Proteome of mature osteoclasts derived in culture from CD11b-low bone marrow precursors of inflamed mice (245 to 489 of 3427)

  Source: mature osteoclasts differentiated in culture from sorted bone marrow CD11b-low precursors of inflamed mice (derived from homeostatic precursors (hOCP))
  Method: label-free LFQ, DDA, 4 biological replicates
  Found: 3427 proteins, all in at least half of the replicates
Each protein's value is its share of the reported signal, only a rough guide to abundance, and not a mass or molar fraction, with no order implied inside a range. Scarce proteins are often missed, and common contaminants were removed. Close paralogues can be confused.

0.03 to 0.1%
Alanine--tRNA ligase, cytoplasmic (Aars1); 3-ketoacyl-CoA thiolase A, peroxisomal (Acaa1a/Acaa1b); Short-chain specific acyl-CoA dehydrogenase, mitochondrial (Acads); Aldo-keto reductase family 1 member A1 (Akr1a1); Aldo-keto reductase family 1 member B1 (Akr1b1); Aldose reductase-related protein 2 (Akr1b8); Coatomer subunit delta (Arcn1); ADP-ribosylation factor-like protein 8B (Arl8b); Actin-related protein 2/3 complex subunit 4 (Arpc4); Actin-related protein 2/3 complex subunit 5 (Arpc5); Arylsulfatase B (Arsb); Putative Polycomb group protein ASXL3 (Asxl3); Bifunctional purine biosynthesis protein ATIC (Atic); Sarcoplasmic/endoplasmic reticulum calcium ATPase 2 (Atp2a2); ATP synthase F(1) complex subunit gamma, mitochondrial (Atp5f1c); ATPase inhibitor, mitochondrial (Atp5if1); ATP synthase F(0) complex subunit e, mitochondrial (Atp5me); V-type proton ATPase 16 kDa proteolipid subunit c (Atp6v0c); V-type proton ATPase subunit d 2 (Atp6v0d2); V-type proton ATPase subunit C 1 (Atp6v1c1); V-type proton ATPase subunit D (Atp6v1d); B-cell receptor-associated protein 31 (Bcap31); Transcription factor BTF3 (Btf3); Carbonic anhydrase 2 (Ca2); Calcyclin-binding protein (Cacybp); Calumenin (Calu); Caprin-1 (Caprin1); F-actin-capping protein subunit alpha-2 (Capza2); F-actin-capping protein subunit beta (Capzb).
Calpastatin (Cast); Catalase (Cat); T-complex protein 1 subunit eta (Cct7); CD44 antigen (Cd44); Cell division control protein 42 homolog (Cdc42); Cytoskeleton-associated protein 4 (Ckap4); Chloride intracellular channel protein 1 (Clic1); Chloride intracellular channel protein 4 (Clic4); Cytosolic non-specific dipeptidase (Cndp2); Coatomer subunit alpha (Copa); Coatomer subunit beta' (Copb2); Coatomer subunit gamma-1 (Copg1); Coronin-1A (Coro1a); Coronin-1C (Coro1c); Cytochrome c oxidase subunit 5B, mitochondrial (Cox5b); Cytochrome c oxidase subunit 6B1 (Cox6b1); Cytochrome c oxidase subunit 6C (Cox6c); Cytochrome c1, heme protein, mitochondrial (Cyc1); Cytoplasmic FMR1-interacting protein 1 (Cyfip1); Aspartate--tRNA ligase, cytoplasmic (Dars1); Acyl-CoA-binding protein (Dbi); ATP-dependent RNA helicase DDX3X (Ddx3x/D1Pas1); ATP-dependent RNA helicase A (Dhx9); Dihydrolipoyllysine-residue succinyltransferase component of 2-oxoglutarate dehydrogenase complex, mitochondrial (Dlst); Protein DOP1A (Dop1a); Destrin (Dstn); Eukaryotic translation initiation factor 2 subunit 1 (Eif2s1); Eukaryotic translation initiation factor 2 subunit 3, X-linked (Eif2s3x/Eif2s3y); Eukaryotic translation initiation factor 3 subunit B (Eif3b).
Eukaryotic translation initiation factor 3 subunit C (Eif3c); Eukaryotic translation initiation factor 3 subunit D (Eif3d); Eukaryotic translation initiation factor 3 subunit G (Eif3g); Eukaryotic translation initiation factor 3 subunit H (Eif3h); Eukaryotic translation initiation factor 3 subunit I (Eif3i); Eukaryotic translation initiation factor 4B (Eif4b); Eukaryotic translation initiation factor 4 gamma 1 (Eif4g1); ELAV-like protein 1 (Elavl1); Endoplasmic reticulum resident protein 29 (Erp29); Electron transfer flavoprotein subunit alpha, mitochondrial (Etfa); Electron transfer flavoprotein subunit beta (Etfb); rRNA 2'-O-methyltransferase fibrillarin (Fbl); Fermitin family homolog 3 (Fermt3); Fumarate hydratase, mitochondrial (Fh); Peptidyl-prolyl cis-trans isomerase FKBP4 (Fkbp4); Ferritin heavy chain (Fth1); RNA-binding protein FUS (Fus); Ras GTPase-activating protein-binding protein 1 (G3bp1); Glucose-6-phosphate 1-dehydrogenase X (G6pdx); Neutral alpha-glucosidase AB (Ganab); Glycine--tRNA ligase (Gars1); Trifunctional purine biosynthetic protein adenosine-3 (Gart); Heterogeneous nuclear ribonucleoprotein A3 (Gm6793); Guanine nucleotide-binding protein G(i) subunit alpha-2 (Gnai2); Guanine nucleotide-binding protein G(I)/G(S)/G(T) subunit beta-1 (Gnb1); Aspartate aminotransferase, cytoplasmic (Got1); Transmembrane glycoprotein NMB (Gpnmb); Glutathione S-transferase P 1 (Gstp1/Gstp2); Histone H1.1 (H1-1).
Histone H1.3 (H1-3); Trifunctional enzyme subunit beta, mitochondrial (Hadhb); Hematopoietic lineage cell-specific protein (Hcls1); Beta-hexosaminidase subunit alpha (Hexa); Beta-hexosaminidase subunit beta (Hexb); Adenosine 5'-monophosphoramidase HINT1 (Hint1); Hexokinase-1 (Hk1); Non-histone chromosomal protein HMG-17 (Hmgn2); Heterogeneous nuclear ribonucleoprotein A/B (Hnrnpab); Heterogeneous nuclear ribonucleoproteins C1/C2 (Hnrnpc); Heterogeneous nuclear ribonucleoprotein H (Hnrnph1); Hypoxia up-regulated protein 1 (Hyou1); Isoleucine--tRNA ligase, cytoplasmic (Iars1); Isocitrate dehydrogenase [NAD] subunit alpha, mitochondrial (Idh3a); Isocitrate dehydrogenase (Idh3b); Isocitrate dehydrogenase [NAD] subunit gamma 1, mitochondrial (Idh3g); Cation-independent mannose-6-phosphate receptor (Igf2r); Importin-5 (Ipo5); E3 ubiquitin-protein ligase Itchy (Itch); Integrin alpha-V (Itgav); Integrin beta-2 (Itgb2); Far upstream element-binding protein 2 (Khsrp); Importin subunit beta-1 (Kpnb1); Leucine--tRNA ligase, cytoplasmic (Lars1); Leucine-rich PPR motif-containing protein, mitochondrial (Lrpprc); Leucine-rich repeat-containing protein 59 (Lrrc59); Cation-dependent mannose-6-phosphate receptor (M6pr); Microtubule-actin cross-linking factor 1, isoforms 1/2/3/4 (Macf1); Core histone macro-H2A.1 (Macroh2a1).
Matrin-3 (Matr3); 55 kDa erythrocyte membrane protein (Mpp1); Small ribosomal subunit protein uS5m (Mrps5); Cytochrome c oxidase subunit 2 (Mtco2); Unconventional myosin-Ib (Myo1b); Unconventional myosin-Id (Myo1d); Nucleosome assembly protein 1-like 1 (Nap1l1); Asparagine--tRNA ligase, cytoplasmic (Nars1); Cytochrome c oxidase subunit NDUFA4 (Ndufa4); NADH-ubiquinone oxidoreductase 75 kDa subunit, mitochondrial (Ndufs1); NADH dehydrogenase [ubiquinone] flavoprotein 1, mitochondrial (Ndufv1); Protein Niban 2 (Niban2); Nucleolar protein 56 (Nop56); NPC intracellular cholesterol transporter 2 (Npc2); RNA cytosine C(5)-methyltransferase NSUN2 (Nsun2); Nuclear mitotic apparatus protein 1 (Numa1); Ornithine aminotransferase, mitochondrial (Oat); Oxysterol-binding protein-related protein 8 (Osbpl8); Osteoclast-stimulating factor 1 (Ostf1); Oxidation resistance protein 1 (Oxr1); Serine/threonine-protein kinase PAK 2 (Pak2); Parkinson disease protein 7 homolog (Park7); Programmed cell death 6-interacting protein (Pdcd6ip); Pyruvate dehydrogenase E1 component subunit alpha, somatic form, mitochondrial (Pdha1); Pyruvate dehydrogenase E1 component subunit beta, mitochondrial (Pdhb); Pyridoxal kinase (Pdxk); Phosphatidylethanolamine-binding protein 1 (Pebp1); Perilipin-3 (Plin3); NADPH--cytochrome P450 reductase (Por).
Peptidyl-prolyl cis-trans isomerase B (Ppib); Serine/threonine-protein phosphatase 2A 65 kDa regulatory subunit A alpha isoform (Ppp2r1a); Thioredoxin-dependent peroxide reductase, mitochondrial (Prdx3); Peroxiredoxin-4 (Prdx4); Prolyl endopeptidase (Prep); Pre-mRNA-processing factor 19 (Prpf19); Pre-mRNA-processing-splicing factor 8 (Prpf8); Proteasome subunit alpha type-1 (Psma1); Proteasome subunit alpha type-6 (Psma6); Proteasome subunit alpha type-7 (Psma7); 26S proteasome regulatory subunit 7 (Psmc2); 26S proteasome regulatory subunit 6A (Psmc3); 26S proteasome regulatory subunit 6B (Psmc4); 26S proteasome regulatory subunit 8 (Psmc5); 26S proteasome regulatory subunit 10B (Psmc6); 26S proteasome non-ATPase regulatory subunit 1 (Psmd1); 26S proteasome non-ATPase regulatory subunit 2 (Psmd2); 26S proteasome non-ATPase regulatory subunit 3 (Psmd3); Polypyrimidine tract-binding protein 1 (Ptbp1); Glutamine--tRNA ligase (Qars1); Ras-related protein Rab-14 (Rab14); Ras-related protein Rab-1B (Rab1b); Ras-related protein Rab-5C (Rab5c); Ras-related protein Rab-6A (Rab6a); Ran-specific GTPase-activating protein (Ranbp1); Ras-related protein Rap-1b (Rap1b); RNA-binding protein 3 (Rbm3); RNA binding motif protein, X-linked-like-1 (Rbmxl1); Protein RCC2 (Rcc2).
Transforming protein RhoA (Rhoa); Telomere-associated protein RIF1 (Rif1); Ribonuclease inhibitor (Rnh1); Aminopeptidase B (Rnpep); Large ribosomal subunit protein uL5 (Rpl11); Large ribosomal subunit protein uL11 (Rpl12); Large ribosomal subunit protein uL13 (Rpl13a); Large ribosomal subunit protein eL14 (Rpl14); Large ribosomal subunit protein uL22 (Rpl17); Large ribosomal subunit protein eL20 (Rpl18a); Large ribosomal subunit protein eL22 (Rpl22); Large ribosomal subunit protein uL14 (Rpl23); Large ribosomal subunit protein eL24 (Rpl24); Large ribosomal subunit protein uL24 (Rpl26); Large ribosomal subunit protein uL15 (Rpl27a); Large ribosomal subunit protein eL28 (Rpl28); Large ribosomal subunit protein eL29 (Rpl29); Large ribosomal subunit protein eL30 (Rpl30); Large ribosomal subunit protein eL31 (Rpl31); Large ribosomal subunit protein eL32 (Rpl32); Large ribosomal subunit protein eL34 (Rpl34); Large ribosomal subunit protein uL29 (Rpl35); Large ribosomal subunit protein eL38 (Rpl38); Dolichyl-diphosphooligosaccharide--protein glycosyltransferase subunit 2 (Rpn2); Small ribosomal subunit protein eS10 (Rps10); Small ribosomal subunit protein eS12 (Rps12); Small ribosomal subunit protein uS19 (Rps15); Small ribosomal subunit protein uS8 (Rps15a); Small ribosomal subunit protein eS17 (Rps17).
Small ribosomal subunit protein uS10 (Rps20); Small ribosomal subunit protein eS21 (Rps21); Small ribosomal subunit protein uS12 (Rps23); Small ribosomal subunit protein eS27 (Rps27); Small ribosomal subunit protein eS27-like (Rps27l); Small ribosomal subunit protein uS7 (Rps5); Reticulon-4 (Rtn4); Protein S100-A11 (S100a11); Protein S100-A6 (S100a6); Succinate dehydrogenase [ubiquinone] iron-sulfur subunit, mitochondrial (Sdhb); Septin-11 (Septin11); Septin-2 (Septin2); Septin-7 (Septin7); Septin-9 (Septin9); Sphingosine-1-phosphate lyase 1 (Sgpl1); Serine hydroxymethyltransferase, mitochondrial (Shmt2); Shootin-1 (Shtn1); Serine/arginine repetitive matrix protein 2 (Srrm2); Serine/arginine-rich splicing factor 3 (Srsf3); Lupus La protein homolog (Ssb); Hsc70-interacting protein (St13); Tyrosine-protein kinase SYK (Syk); Heterogeneous nuclear ribonucleoprotein Q (Syncrip); TAR DNA-binding protein 43 (Tardbp); Transmembrane emp24 domain-containing protein 10 (Tmed10); Tensin-3 (Tns3); Tropomyosin alpha-4 chain (Tpm4); Nucleoprotein TPR (Tpr); Heat shock protein 75 kDa, mitochondrial (Trap1).
Transcription intermediary factor 1-beta (Trim28); Twinfilin-2 (Twf2); UDP-N-acetylhexosamine pyrophosphorylase-like protein 1 (Uap1l1); Ubiquitin-associated protein 2-like (Ubap2l); Ubiquitin carboxyl-terminal hydrolase isozyme L1 (Uchl1); Cytochrome b-c1 complex subunit 7 (Uqcrb); Ubiquitin carboxyl-terminal hydrolase 14 (Usp14); Ubiquitin carboxyl-terminal hydrolase 48 (Usp48); Vesicle-associated membrane protein-associated protein A (Vapa); Valine--tRNA ligase (Vars1); Vinculin (Vcl); von Willebrand factor A domain-containing protein 5A (Vwa5a); 14-3-3 protein eta (Ywhah).